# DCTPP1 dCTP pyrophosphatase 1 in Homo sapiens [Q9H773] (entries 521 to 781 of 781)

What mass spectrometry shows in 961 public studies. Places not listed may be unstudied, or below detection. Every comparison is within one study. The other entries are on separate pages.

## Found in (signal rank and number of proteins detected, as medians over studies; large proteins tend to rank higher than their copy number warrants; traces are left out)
- interventricular septum  #3500 of 5400 (1 study)
- dermal fibroblasts  #4000 of 7100 (2 studies, 2400 to 5600)
- induced neurons  #3800 of 6400 (3 studies, 1500 to 4300)
- synovial membrane  #4000 of 7000 (1 study)
- pancreatic stroma  #3600 of 5300 (1 study)
- gingival fibroblasts (Homo sapiens with Human alphaherpesvirus 1)  #3500 of 5200 (1 study)
- HFFF-TERT fibroblasts (Homo sapiens with human cytomegalovirus)  #3700 of 5800 (1 study)
- exocrine pancreas parenchyma  #3800 of 5900 (1 study)
- Huh7 cells (Homo sapiens with MERS coronavirus)  #4100 of 6900 (1 study)
- cervical squamous cell carcinoma cells  #4000 of 6300 (1 study)
- THP-1 macrophages (Homo sapiens with Vaccinia virus)  #4300 of 7200 (1 study)
- prostate cancer organoids  #4300 of 7100 (1 study)
- tumor  #4000 of 6200 (1 study)
- LM2 cells  #4400 of 7400 (1 study)
- iPSC-derived retinal pigment epithelium  #4400 of 7600 (1 study)
- iPSC-derived microglia  #4200 of 6700 (2 studies, 3700 to 4700)
- KM12SM cells  #4200 of 6700 (1 study)
- DKFZ-BT40 cells  #3900 of 5600 (1 study)
- urothelial cells  #4500 of 7500 (1 study)
- SU.86.86 cells  #4600 of 7900 (1 study)
- urothelial cells (Homo sapiens with BK polyomavirus)  #4600 of 7500 (1 study)
- COR-L24 cells  #5100 of 8500 (1 study)
- HFFF-TERT fibroblasts (Homo sapiens with Human betaherpesvirus 5)  #4900 of 7800 (1 study)
- HFFF-TERT fibroblasts (Homo sapiens with Vaccinia virus)  #4700 of 6900 (2 studies, 4000 to 5400)
- HFFF-TERT fibroblasts  #4700 of 6900 (2 studies, 3900 to 5400)
- articular chondrocytes  #4800 of 7200 (1 study)
- foreskin fibroblasts  #4800 of 7200 (1 study)
- fibroblasts (Homo sapiens with Murine respirovirus)  #4900 of 7300 (1 study)
- NCI-H929 cells  #5600 of 8500 (1 study)

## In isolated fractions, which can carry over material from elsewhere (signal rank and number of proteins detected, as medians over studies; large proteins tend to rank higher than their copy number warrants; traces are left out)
- MCF-7 cells, culture medium  #39 of 580 (1 study)
- LS1034 cells, culture medium  #240 of 5700 (1 study)
- SW480 cells, culture medium  #350 of 5100 (1 study)
- HEK293 cells, cytosol  #520 of 3500 (1 study)
- U937 cells, culture medium  #470 of 2100 (1 study)
- HEK293 cells, culture medium  #520 of 2500 (1 study)
- HCT116 cells, cytoplasm  #600 of 3200 (1 study)
- PANC-1 cells, culture medium  #560 of 2800 (1 study)
- HEK293F cells, cytosol  #620 of 2900 (1 study)
- HCT116 cells, culture medium  #580 of 2400 (2 studies, 500 to 660)
- NGP cells, plasma membrane  #890 of 5500 (1 study)
- HNSCC cell lines, culture medium  #690 of 3000 (1 study)
- HEK293 cells, soluble fraction  #840 of 4300 (1 study)
- HD-MB03 cells, nucleus  #600 of 2200 (1 study)
- MIA PaCa-2 cells, culture medium  #720 of 2600 (1 study)
- MEG-01 cells, secretome  #700 of 2300 (1 study)
- neuroblastoma xenograft, plasma membrane  #980 of 4300 (1 study)
- BxPC-3 cells, culture medium  #770 of 2600 (1 study)
- colorectal cancer organoids, culture medium  #970 of 3700 (1 study)
- pancreatic cancer cell lines, culture medium  #1100 of 4100 (1 study)
- colorectal cancer cell lines, culture medium  #1100 of 4100 (1 study)
- lung cancer cell lines, culture medium  #1100 of 4100 (1 study)
- HEK293T cells, extracellular vesicles  #1200 of 4200 (1 study)
- SK-N-BE(2)-C cells, plasma membrane  #1400 of 4900 (1 study)
- A549 cells, late endosomes (Homo sapiens with Influenza A virus)  #2100 of 7200 (1 study)

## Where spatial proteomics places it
- cytosol  U2OS cells, Flp-In 293 cells, HEK293 cells, iNeurons, iPSC-CMs, CFBE41o- cells, A549 cells

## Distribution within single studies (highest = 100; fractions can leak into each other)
- haematopoietic and lymphoid cancer cell lines 100, kidney cancer cell lines 69, large intestine cancer cell lines 69, ovary cancer cell lines 56, down to thyroid cancer cells 19
- MCF7 cells 100, LCC2 cells 84, HCC70 cells 72, HCC1937 cells 66, down to HCC1569 cells 42
- HCC1937 cells 100, MDA-MB-453 cells 78, HCC1599 cells 60, BT-549 cells 47, down to MDA-MB-231 cells 37
- induced pluripotent stem cells 100, neural progenitor cells 42, cortical neurons 35
- liver sinusoidal endothelial cells 100, Kupffer cells 40, hepatic stellate cells 15
- embryoid bodies 100, induced pluripotent stem cells 97, foreskin fibroblasts 52
- RKO cells 100, induced pluripotent stem cells 58, HT-29 cells 56
- PLB-985 cells 100, SD-1 cells 75, SKM-1 cells 67, KG-1 cells 67, down to HEL92.1.7 cells 16
- SK-MEL-1 cells 100, SH-4 cells 60, G-361 cells 39, A375 cells 33, down to RPMI-7951 cells 20
- HPB-ALL cells 100, TANOUE cells 59, MOLT-4 cells 58, MOLT-3 cells 53, down to TALL-104 cells 24
- KYSE-270 cells 100, TT cells 84, SU.86.86 cells 49, COR-L24 cells 46
- 2102Ep cells 100, embryonic stem cells 59
- medial ganglionic eminence 100, dorsal subventricular zone 81, lateral ganglionic eminence 71, cerebellar cortex 53, down to striatum 46
- HEK293T cells 100, CAL-33 cells 43, SK-N-AS cells 33, Jurkat cells 25
- HEK293T cells 100, HCT116 cells 87, RPE1 cells 32, U2OS cells 25
- HLE cells 100, PH5CH hepatocytes 90, SNU-182 cells 46, SNU-387 cells 40, down to Hep3B cells 1
- MCF7 cells 100, NCI-H2030 cells 96, A431 cells 64, K562 cells 50, down to LPS141 cells 15
- Panc 10.05 cells 100, SW1990 cells 95, AsPC-1 cells 92, PANC-1 cells 57, down to HPAC cells 21
- HLE cells 100, PH5CH cells 89, PH5CH-LTm cells 76, PH5CM-LTb1 cells 64, down to Hep3B cells 1
- PANC-1 cells 100, PANC-1 and stellate cell co-culture 86
- PANC-1 cells 100, PANC-1 and stellate cell co-culture 87
- IGROV1 cells 100, JHOC-5 cells 86, A2780 cells 86, KURAMOCHI cells 52, down to NIH:OVCAR-3 cells 15
- fractions of neural stem cells: cytosol 100, whole 83, nucleus 16
- BT-549 cells 100, MCF10A cells 60, MDA-MB-231 cells 17
- fractions of MDA-MB-231 cells: large extracellular vesicles 100, motile vesicles 49, blebbisomes 35, small extracellular vesicles 33

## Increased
- 22Rv1 prostate cancer cells vs benign RWPE-1 cells, both in MEM, in human 22Rv1 prostate cancer cells vs human RWPE-1 benign prostate epithelial cells: 1.6-fold (n=3)
- gemcitabine (20 nM, 24 h) vs untreated, in human A375 melanoma cells: 1.6-fold (n=3)
- EBV infection (2 days) vs uninfected, in primary B cells isolated from human peripheral blood and cultured: 1.8-fold (n=3)
- EBV infection (4 days) vs uninfected, in primary B cells isolated from human peripheral blood and cultured: 1.6-fold (n=3)
- ML-792 (SUMOi) vs DMSO, 24 h after induction, in chromatin fraction of human BLaER1 cells: 1.6-fold (n=3)
- triple-negative breast tumor vs matched adjacent non-tumor tissue, in surgically resected breast tissue from patients with triple-negative breast cancer: 2.7-fold (n=9)
- BT-549 triple-negative breast cancer cells vs non-tumorigenic MCF-10A cells, in human BT-549 breast cancer cells vs human MCF-10A breast epithelial cells: 1.7-fold (n=9)
- SARS-CoV-2 infection (24 h) vs mock, in human Calu-3 cells: 1.9-fold (n=3)
- day 43 vs day 0 of differentiation, in human cerebral organoids derived from stem cells: 1.4-fold (n=4)
- 96 h after BCR stimulation vs before stimulation, in primary chronic lymphocytic leukemia B cells from peripheral blood of patients, cultured ex vivo: 2-fold (n=6)
- FBL knockdown vs scrambled control, 96 h, in cultured human cells: 1.8-fold (n=3)
- Barrett's esophagus vs normal esophagus, in esophageal biopsies from humans: 1.6-fold (n=5)
- neoplastic parenchyma vs histologically healthy acinar parenchyma, in microdissected parenchymal regions of pancreas from pancreatic ductal adenocarcinoma patients: 2.6-fold (n=9)
- STIL vs FOXJ1-negative epithelium, in laser-microdissected epithelial cells from human fallopian tube lesions and high-grade serous carcinoma: 1.9-fold (n=8)
- PNPLA3-I148M vs wild-type PNPLA3, in human Hep3B hepatoma cells with endogenous PNPLA3 (HiBiT-tagged): 3.4-fold (n=8)
- HNF4A DNA-binding domain deletion vs wild type, at day 9, in hepatic progenitor cells (day 9 of differentiation) derived from human embryonic stem cells: 1.5-fold (n=4)
- HNF4A DNA-binding domain deletion vs wild type, at day 16, in immature hepatocytes (day 16 of differentiation) derived from human embryonic stem cells: 2.5-fold (n=4)
- NCGC-6782 (1 µM, 24 h) vs DMSO, in human HT-1080 cells: 2-fold (n=4)
- iPSC 201B7 vs parental dermal fibroblasts, in human induced pluripotent stem cells 201B7 vs human dermal fibroblasts HDF1388 in culture: 7-fold (n=3)
- pitavastatin plus GGPP vs pitavastatin alone, in BRAF-inhibitor resistant cells, in human K029A melanoma cells: 1.4-fold (n=3)
- ATP6V1E1 knockdown vs non-targeting control, in lysosomes isolated by Lyso-IP from human K562 CRISPRi cells (total lysosomal extract): 1.5-fold (n=3)
- day 34 vs day 22 of differentiation, in kidney organoids differentiated from human induced pluripotent stem cells: 1.6-fold (n=3)
- hepatocellular carcinoma tumor vs adjacent non-tumor tissue, in liver tissue from patients with hepatocellular carcinoma: 3.9-fold (n=124)
- LNCaP prostate cancer cells vs benign RWPE-1 cells, both in MEM, in human LNCaP prostate cancer cells vs human RWPE-1 benign prostate epithelial cells: 2.1-fold (n=3)
- lung tumor vs normal tumor-adjacent tissue, in lung tissue of non-small cell lung cancer patients: 1.9-fold (n=25)
- stimulation (anti-CD3/CD28, IL-12, IL-18, 18 h) vs IL-2 only, in IL-2 expanded human MAIT cells isolated from blood and cultured: 1.5-fold (n=4)
- formalin-fixed paraffin-embedded vs fresh frozen preservation, in WHO grade I meningioma tumour tissue from patients: 1.9-fold (n=8)
- day 59 duct-like organoids vs day 13 pancreatic progenitors, in pancreatic cells differentiated in vitro from human embryonic stem cell line HUES8: 1.4-fold (n=3)
- signet ring carcinoma cells vs non-cancerous epithelial cells, in laser-microdissected cells from formalin-fixed prostate tissue of a patient with signet ring cell carcinoma: 3.1-fold (n=3)
- STAU1 knockdown vs control, in human RD embryonal rhabdomyosarcoma cells: 1.9-fold (n=3)
- 48 h after enzymatic dissociation vs undissociated monolayer, in human induced pluripotent stem cell-derived retinal pigment epithelium monolayers: 1.7-fold (n=3)
- enlarged cells vs contact-inhibited cells, both in palbociclib for 6 days, in human RPE1 cells arrested in G1 with palbociclib: 1.3-fold (n=3)
- 4 days vs 0 min of differentiation, in human pluripotent stem cells differentiating into cerebral organoids: 1.3-fold (n=4)
- 8 days vs 0 min of differentiation, in human pluripotent stem cells differentiating into cerebral organoids: 1.4-fold (n=4)
- type B3 thymoma vs type A thymoma, in human thymus tissue: 3.5-fold (n=5)
- 10 µM ALGERNON (72 h) vs untreated, in human U251 glioblastoma cells: 1.7-fold (n=3)

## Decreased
- 6 Gy irradiation (48 h) vs untreated, in PBRM1 knockout cells, in human 1BR3-hTERT immortalized fibroblasts: 1.7-fold (n=2)
- riboflavin-deficient vs 1 µM riboflavin medium, 96 h, in human A375 melanoma cells: 1.8-fold (n=5)
- riboflavin-deficient vs 1 µM riboflavin medium, 144 h, in human A375 melanoma cells: 1.6-fold (n=5)
- doxycycline-induced EWSR1-FLI1 knockdown vs untreated, in human A673 Ewing sarcoma cells with doxycycline-inducible EWSR1-FLI1 shRNA: 1.5-fold (n=3)
- osteogenic induction for 14 days vs growth medium (day 0), mock control cells, in human ASC/TERT1 adipose-derived mesenchymal stem cells carrying an empty vector: 2.1-fold (n=3)
- osteogenic induction for 14 days vs growth medium (day 0), control shRNA cells, in human ASC/TERT1 adipose-derived mesenchymal stem cells carrying a control shRNA vector: 2.3-fold (n=3)
- tazemetostat vs DMSO, wild-type HIV-1 infection, in human CD4+ T cells infected in vitro with wild-type HIV-1: 2-fold (n=6)
- inflamed Crohn's disease vs non-IBD control, in colon mucosa from surgical resections of humans: 1.7-fold (n=8)
- rosiglitazone vs solvent control, in adipocytes differentiated in culture from stromal vascular fraction cells of human subcutaneous adipose tissue: 3.1-fold (n=7)
- orthochromatic stage vs polychromatophilic stage, in FACS-sorted erythroid cells from in vitro differentiation of human CD34+ hematopoietic stem and progenitor cells: 1.9-fold (n=4)
- doxycycline-induced EWSR1-FLI1 knockdown vs untreated, in human EW-22 Ewing sarcoma cells with doxycycline-inducible EWSR1-FLI1 shRNA: 2.1-fold (n=3)
- doxycycline-induced EWSR1-ERG knockdown vs untreated, in human EW-3 Ewing sarcoma cells with doxycycline-inducible EWSR1-ERG shRNA: 1.8-fold (n=3)
- YRDC knockdown vs control knockdown, both in high threonine medium, in human GSC456 glioblastoma stem cells: 1.3-fold (n=4)
- gefitinib-resistant HCC827/GR vs parental HCC827, in human HCC827 lung adenocarcinoma cells: 1.9-fold (n=3)
- TGFB1 (10 ng/mL, 48 h) vs untreated, in human HCCLM3 hepatocellular carcinoma cells: 1.8-fold (n=3)
- formalin fixation vs fresh-frozen, 120 min heat incubation, in human HEK293 cells: 3.9-fold (n=4)
- COX6B1 knockout vs wild type, in human HEK293 cells: 1.7-fold (n=3)
- ATP5F1B knockout vs wild type, in human HEK293 cells: 2.1-fold (n=3)
- day 11 vs day 7 of culture, in human hematopoietic stem cells cultured ex vivo: quantified only in Day 7 (n=4)
- HNF4A SUMO consensus motif mutant (K365R, D367A) vs wild type, at day 9, in hepatic progenitor cells (day 9 of differentiation) derived from human embryonic stem cells: 2-fold (n=4)
- simvastatin (25 µM, 48 h) vs vehicle control, in human HepG2 cells: 2.8-fold (n=3, technical repeats)
- venetoclax-azacitidine resistant subline vs parental, in human HL-60 acute myeloid leukemia cells: 1.6-fold (n=4)
- narciclasine (24 h) vs DMSO, in human HMC3 microglial cells: 1.5-fold (n=3)
- Torin2 (24 h) vs DMSO, in human HMC3 microglial cells: 1.8-fold (n=3)
- miR-940 overexpression vs control pre-miR transfection, in human HT-1080 fibrosarcoma cells: 2.9-fold (n=4)
- RSL3 vs vehicle (DMSO), in human HT-1080 fibrosarcoma cells: 1.4-fold (n=3)
- ionizing radiation-induced senescence vs proliferating cells, in human hTERT RPE-1 retinal pigment epithelial cells: 2.8-fold (n=4)
- day 7 vs day 0 of differentiation, in human imBMEP-A immortalized bone marrow erythroid progenitor cells: 9.5-fold (n=8)
- replicative senescent vs proliferative, in NP-40-soluble fraction of human IMR90 lung fibroblasts: 2.1-fold (n=4)
- replicative senescent vs proliferative, both ATP-supplemented, in NP-40-soluble fraction of human IMR90 lung fibroblasts: 1.6-fold (n=4)
- replicative senescent vs proliferative, in total lysate of human IMR90 lung fibroblasts: 1.7-fold (n=4)
- serum starvation (0.01% FBS, 1 day) vs complete medium, in proliferative early-passage human IMR90 lung fibroblasts: 2.4-fold (n=3)
- induced hepatocytes vs iPSCs, both control, in induced hepatocytes differentiated from human iPSCs in culture vs human induced pluripotent stem cells: 2-fold (n=5)
- Ngn2-induced neurons (18 days) vs hiPSCs, in human hiPSC-derived Ngn2-induced neurons vs human hiPSCs: 4.8-fold (n=2)
- day 1 vs day 0 of neuronal differentiation, in H9 human embryonic stem cells differentiating into induced neurons by NGN2 induction: 1.4-fold (n=2)
- day 2 vs day 0 of neuronal differentiation, in H9 human embryonic stem cells differentiating into induced neurons by NGN2 induction: 2.1-fold (n=2)
- day 4 vs day 0 of neuronal differentiation, in H9 human embryonic stem cells differentiating into induced neurons by NGN2 induction: 2-fold (n=2)
- day 6 vs day 0 of neuronal differentiation, in H9 human embryonic stem cells differentiating into induced neurons by NGN2 induction: 1.4-fold (n=2); this study has 3 more such comparisons
- 9 days of differentiation vs undifferentiated iPSCs, in human iPSC-derived NGN2-induced glial-free excitatory neurons (igNeurons) differentiated from iPSCs: 1.7-fold (n=3)
- day 40 neurons vs undifferentiated iPSCs, in human iPSC-derived NGN2-induced glial-free excitatory neurons (igNeurons) differentiated from iPSCs: 5-fold (n=3)
- day 7 of neuronal induction vs undifferentiated iPSCs, in human iPSC-derived cells carrying doxycycline-inducible NGN2, cultured feeder-free: 5.1-fold (n=3)
- day 14 of neuronal induction vs undifferentiated iPSCs, in human iPSC-derived cells carrying doxycycline-inducible NGN2, cultured feeder-free: 5.2-fold (n=3)
- day 60 vs day 5 of maturation, cTnC D65A mutant, in human iPSC-derived cardiomyocytes: 6.3-fold (n=3)
- day 17 of differentiation vs day 0, in human induced pluripotent stem cells differentiated into keratinocytes in culture: 2.1-fold (n=5)
- day 7 of neuronal differentiation vs undifferentiated iPSCs, in human KOLF2.1J iPSCs differentiated into neurons in culture: 4-fold (n=5)
- day 3 vs day 0 of doxycycline-induced NGN3 differentiation, in human NGN3-inducible iPSC-derived neurons (NGN3m line) differentiated in culture: 1.7-fold (n=3)
- day 5 vs day 0 of doxycycline-induced NGN3 differentiation, in human NGN3-inducible iPSC-derived neurons (NGN3m line) differentiated in culture: quantified only in Day 0 (n=3)
- day 5 vs day 3 of doxycycline-induced NGN3 differentiation, in human NGN3-inducible iPSC-derived neurons (NGN3m line) differentiated in culture: quantified only in Day 3 (n=3)
- day 7 of differentiation vs day 0 iPSCs, in human Ff-I01 iPSCs differentiated into hepatocyte-like cells in 2D culture: 3.2-fold (n=3)
- day 9 of differentiation vs day 0 iPSCs, in human Ff-I01 iPSCs differentiated into hepatocyte-like cells in 2D culture: 3.2-fold (n=3)
- day 11 of differentiation vs day 0 iPSCs, in human Ff-I01 iPSCs differentiated into hepatocyte-like cells in 2D culture: 2.9-fold (n=3)
- day 13 of differentiation vs day 0 iPSCs, in human Ff-I01 iPSCs differentiated into hepatocyte-like cells in 2D culture: 3.8-fold (n=3); this study has 2 more such comparisons
- apical-out suspension culture vs Matrigel culture, both in differentiation medium for 6 days, in human jejunal enteroids derived from adult stem cells: 2.3-fold (n=4)
- activation for 18 h vs unstimulated, in human Jurkat T cells: 1.6-fold (n=3)
- pitavastatin (24 h) vs DMSO, in LacZ-expressing cells, in chronically BRAF-inhibitor adapted human K029A melanoma cells: 1.3-fold (n=3)
- PMA vs untreated, in SNORD127-inactivated cells, in human K562 cells with SNORD127 gene inactivated: 2-fold (n=3)
- PMA vs untreated, in SNORD98-inactivated cells, in human K562 cells with SNORD98 gene inactivated: 1.7-fold (n=4)
- PMA vs untreated, in SNORD91A-inactivated cells, in human K562 cells with SNORD91A gene inactivated: 2.3-fold (n=4)
- differentiation day 2 (48 h) vs proliferating myoblasts (day -1), in immortalized human KM155C25 skeletal muscle satellite cells: 1.6-fold (n=3)
- differentiation day 3 (72 h) vs proliferating myoblasts (day -1), in immortalized human KM155C25 skeletal muscle satellite cells: 1.7-fold (n=3)
- differentiation day 4 (96 h) vs proliferating myoblasts (day -1), in immortalized human KM155C25 skeletal muscle satellite cells: 2-fold (n=3)
- 10 nM R1881 vs ethanol vehicle, in human LNCaP cells grown in charcoal-stripped serum medium: 1.8-fold (n=3)
- day 15 of differentiation vs day 0, wild type, in human LUHMES cells differentiated towards neurons in culture: 3.4-fold (n=3)
- ovariectomy with vehicle vs intact mice with vehicle, in MM134 human lobular carcinoma cell xenograft tumours grown intraductally in mouse mammary glands: 2-fold (n=5)
- TGF-β1 (10 days) vs untreated, in human MCF10A cells: 1.7-fold (n=2)
- palbociclib (7 days) vs DMSO, in serum-containing medium, in human MDA-MB-231 breast cancer cells: 1.6-fold (n=2)
- MDA-MB-231 triple-negative breast cancer cells vs non-tumorigenic MCF-10A cells, in human MDA-MB-231 breast cancer cells vs human MCF-10A breast epithelial cells: 3.6-fold (n=9)
- doxycycline-induced EWSR1-FLI1 knockdown vs untreated, in human MHH-ES-1 Ewing sarcoma cells with doxycycline-inducible EWSR1-FLI1 shRNA: 2.4-fold (n=3)
- PMA (96 h) vs untreated, in human MO3.13 oligodendroglial cell line: 1.6-fold (n=3)
- PMA vs untreated, in human MO3.13 oligodendroglial cell line: 2.2-fold (n=3)
- IGF1 supplementation vs none, day 3 of differentiation, in primary human myotubes differentiated in culture from skeletal muscle myoblasts in serum-free medium: 1.5-fold (n=4)
- IGF1 supplementation vs none, day 5 of differentiation, in primary human myotubes differentiated in culture from skeletal muscle myoblasts in serum-free medium: 2.3-fold (n=4)
- day 10 vs day 1 of differentiation, with IGF1, in primary human myotubes differentiated in culture from skeletal muscle myoblasts in serum-free medium: 3-fold (n=4)
- neural progenitor cells vs pluripotent stem cells, in neural progenitor cells differentiated from human induced pluripotent stem cells vs human induced pluripotent stem cells: 2.4-fold (n=6)
- 3D neurosphere culture vs 2D monolayer culture, in iPSC-derived neural stem cells from human donors: 2.1-fold (n=5)
- 500 nM brequinar (7 days) vs DMSO, in human PaTu-8902 pancreatic cancer cells: 1.4-fold (n=3)
- PC3 prostate cancer cells vs benign RWPE-1 cells, both in MEM, in human PC3 prostate cancer cells vs human RWPE-1 benign prostate epithelial cells: 1.8-fold (n=3)
- day 3 vs day 0 of neuronal induction, 2D culture, in human ReNcell neural stem cells differentiated into neurons: 1.8-fold (n=2)
- day 8 vs day 0 of neuronal induction, 2D culture, in human ReNcell neural stem cells differentiated into neurons: 2.4-fold (n=2)
- day 18 vs day 0 of neuronal induction, 2D culture, in human ReNcell neural stem cells differentiated into neurons: 1.8-fold (n=2)
- day 3 vs day 0 of neuronal induction, 3D culture, in human ReNcell neural stem cells differentiated into neurons: 2-fold (n=2); this study has 2 more such comparisons
- retinoic acid (7 days) vs vehicle, in human SH-SY5Y neuroblastoma cells: quantified only in vehicle 7 d (n=3)
- differentiated vs undifferentiated, wild type, in human SH-SY5Y neuroblastoma cells: 1.6-fold (n=3)
- retinoic acid in 10% FBS for 6 days vs undifferentiated, in human SH-SY5Y neuroblastoma cells: 2.2-fold (n=3)
- retinoic acid then retinoic acid plus TPA in 10% FBS for 6 days vs undifferentiated, in human SH-SY5Y neuroblastoma cells: 2.5-fold (n=3)
- retinoic acid in 3% FBS for 6 days vs undifferentiated, in human SH-SY5Y neuroblastoma cells: 2-fold (n=3)
- retinoic acid then retinoic acid plus TPA in 3% FBS for 6 days vs undifferentiated, in human SH-SY5Y neuroblastoma cells: 1.8-fold (n=3)
- 7 days after wounding vs 1 day after wounding, in full-thickness skin biopsies from leg wounds of healthy older adults: 1.4-fold (n=14)
- DOT1L inhibitor plus EZH2 inhibitor vs DMSO, in human SU-DHL-6 diffuse large B cell lymphoma cells: 1.7-fold (n=4)
- FB23-2 (8 µM, 24 h) vs DMSO, in patient-derived SU-DIPGXIII diffuse midline glioma cells: 1.5-fold (n=3)
- 20 nm ammonium gold nanoparticles (15 µg/mL, 24 h) vs untreated, in undifferentiated human THP-1 monocytic cells: 1.5-fold (n=3)
- PMA-differentiated M0 macrophages vs undifferentiated THP-1 monocytes, in PMA-differentiated human THP-1 macrophages vs human THP-1 cells: 3.2-fold (n=3)
- M1-like polarization (IFN-gamma + LPS) vs M0 macrophages, in PMA-differentiated human THP-1 macrophages: 1.5-fold (n=3)
- 2% DMSO vs N2B27 medium without DMSO, in human naive pluripotent stem cells differentiated in 2D culture toward trophectoderm: 1.6-fold
- prostratin vs untreated, in human U1 promonocytic cells latently infected with HIV-1: 1.4-fold (n=3)
- CPSF6 knockdown vs non-silencing control, both at 39 °C, in human U-2 OS osteosarcoma cells: 1.6-fold (n=4)
- TNF plus Smac mimetic plus IDN-6556 (7 h) vs untreated, in culture supernatant of human U937 cells: 1.9-fold (n=4)
- TA shRNA knockdown vs no knockdown, both with doxycycline for 9 days, in human WaGa Merkel cell carcinoma cells: 2.5-fold (n=3)
- TA shRNA knockdown vs wild type (10 days), in human WaGa Merkel cell carcinoma cells: 2.5-fold (n=3)

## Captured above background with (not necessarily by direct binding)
- p62 pull-down vs IgG control, untreated cells, in anti-p62 immunoprecipitates from human A549 cells vs IgG control immunoprecipitates from human A549 cells: 3.9-fold (n=4)
- IL-23alpha co-IP vs empty vector, both UV-irradiated, in co-immunoprecipitates from transfected human cells: 3.5-fold (n=3)
- RPN11-tag pull-down vs untagged wild-type control, both crosslinked, in streptavidin pull-downs from human HCT116 cells: 7.9-fold (n=2)
- alkyne probe ABP816 pull-down vs DMSO, in streptavidin pull-downs of probe-labelled HEK293 cell lysate: 2.2-fold (n=3)
- hydroxylamine-treated (S-palmitoylated protein enrichment) vs no hydroxylamine control, in acyl-biotin exchange streptavidin pull-downs from human HEK293 cells: 9.7-fold (n=4)
- RBBP5 IP vs IgG control IP, in endogenous immunoprecipitations from human HEK293T cells: quantified only in RBBP5 IP (n=3)
- HA-NS1 (F103/M106, G184) pull-down vs untransfected control, in anti-HA pull-downs from human HEK293T cells: quantified only in NS1 FM/G (n=4)
- wild-type TTP-APEX2 pull-down vs GFP-APEX2 control, in streptavidin pull-downs of APEX2-labelled proteins from doxycycline-induced human HEK293T cells expressing APEX2 fusion constructs: 2.8-fold (n=3)
- TTP zinc-finger mutant-APEX2 pull-down vs GFP-APEX2 control, in streptavidin pull-downs of APEX2-labelled proteins from doxycycline-induced human HEK293T cells expressing APEX2 fusion constructs: 2.5-fold (n=3)
- FLAG-TRAF7 WD40 pull-down vs empty FLAG vector, with Tri1 1-128-Strep co-expressed, in anti-FLAG pull-downs from human HEK293T cells co-expressing Tri1 residues 1-128-Strep: quantified only in WD40 bait, Tri1 1-128 (n=3)
- oligo-pS94-NME1 bait vs pS94-NME1 bait, in NME1 pull-downs from human HEK293T cell lysate: 2-fold (n=4, technical repeats)
- AKAP2 pull-down vs empty vector pull-down, in Strep-Tactin pull-downs from human HEK293T cells: quantified only in AKAP2 bait (n=3)
- probe OXS008450 (5 uM) pull-down vs DMSO vehicle, in photo-affinity probe pull-downs from human HL-60 cells: quantified only in Probe (n=3)
- 673A-MA probe pull-down vs DMSO no-probe control, in streptavidin pull-downs from human cells with doxycycline-induced NRAS Q61R expression after 14 days of senescence induction: quantified only in 673A-MA probe (n=4)
- OP-1 probe (10 µM) vs null probe (20 µM), in biotin-azide Neutravidin pull-downs of photo-crosslinked probe-labelled proteins from human SJSA-1 cells: quantified only in OP-1 probe (n=4)
- G3BP1-APEX vs NES-APEX pull-down, both with DMSO and arsenate stress, in streptavidin pull-downs of APEX-biotinylated proteins from tetracycline-induced human U2OS cells under sodium arsenate stress: 2.5-fold (n=3)
- G3BP1-APEX vs NES-APEX pull-down, both with QUMA-1 and arsenate stress, in streptavidin pull-downs of APEX-biotinylated proteins from tetracycline-induced human U2OS cells under sodium arsenate stress: 3.2-fold (n=4)
- GFP-VPS4a pull-down vs GFP control pull-down, in anti-GFP pull-downs from human U2OS cells: quantified only in VPS4a bait (n=3)

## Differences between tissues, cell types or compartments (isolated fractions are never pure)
- embryonal carcinoma cells vs foreskin fibroblasts, in Homo sapiens: quantified only in EC cells (n=3)
- CAF secretome vs colorectal cancer cell secretome, in Homo sapiens culture medium: 1.4-fold lower (n=9)
- cancer-associated fibroblasts vs cancer cell lines, in Homo sapiens: 4.4-fold lower (n=3)
- nucleus vs cytosol, resting cells, in Homo sapiens CD4+ T cells: 3.2-fold lower (n=3)
- membrane/organelle fraction vs cytosol, resting cells, in Homo sapiens CD4+ T cells: 3-fold lower (n=3)
- nucleus vs cytoplasm in mock-infected cells, in Homo sapiens cultured cells: 5.3-fold lower (n=4)
- supermeres vs extracellular vesicle pellet, 2D culture, in conditioned medium of human DiFi colorectal cancer cells: quantified only in Supermere 2D (n=3)
- embryonic stem cells vs foreskin fibroblasts, in Homo sapiens: quantified only in hESCs (n=3)
- FOXJ1-positive vs FOXJ1-negative epithelium, in laser-microdissected epithelial cells from human fallopian tube lesions and high-grade serous carcinoma: 2.1-fold lower (n=25)
- fibroblasts vs iPSCs, in Homo sapiens: 1.8-fold lower (n=3)
- HCT116 vs HCT15 cells, both with BSA vehicle, in Homo sapiens: 1.5-fold higher (n=6)
- nuclear fraction vs cytoplasmic fraction, in Homo sapiens HEK293F cells: quantified only in cytoplasm input (n=4)
- HepG2 cells vs PH5CH hepatocytes, in Homo sapiens: 2.2-fold lower (n=3)
- Huh-7 Lunet hepatoma cells vs HEK293 cells, in Homo sapiens: 5.1-fold lower (n=4)
- hiPS cells vs HEK293 cells, both carrying inducible KRAB-dCas9, in Homo sapiens: 3.2-fold lower (n=3)
- KURAMOCHI vs OVSAHO cells, in Homo sapiens: 1.6-fold higher (n=6)
- KURAMOCHI vs NIHOVCAR3 cells, in Homo sapiens: 3.4-fold higher (n=6)
- KURAMOCHI vs CAOV3 cells, in Homo sapiens: 1.6-fold higher (n=6)
- MCF-7 vs HEK293 cells, in Homo sapiens: 2.1-fold higher (n=3)
- nucleus vs whole cell input, in human neural stem cells: 4.3-fold lower (n=4)
- nucleus vs cytosol, in human neural stem cells: 5.8-fold lower (n=4)
- hSYN1::dTomato+ neurons vs SOX2::EGFP+ progenitors at day 40, in Homo sapiens: 2.5-fold lower (n=3)
- ductal organoids vs exocrine tissue, in Homo sapiens: 3.8-fold higher (n=2)
- islets vs exocrine tissue, non-pregnant, in Homo sapiens: 1.8-fold lower (n=6)
- PC3 vs 22RV1 cells, both vehicle controls in full medium, in Homo sapiens: 4.1-fold lower (n=2)
- RKO cells vs iPSCs, in Homo sapiens: 1.7-fold higher (n=3)
- small extracellular vesicles vs cell lysate, in human SW620 colorectal cancer cells: 1.6-fold lower (n=3)

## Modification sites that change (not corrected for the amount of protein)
- S2 phosphorylation (Q9H773): cisplatin for 24 h vs untreated, V5 control cells, in human OVCAR5 ovarian cancer cells: 2.3-fold lower (n=4)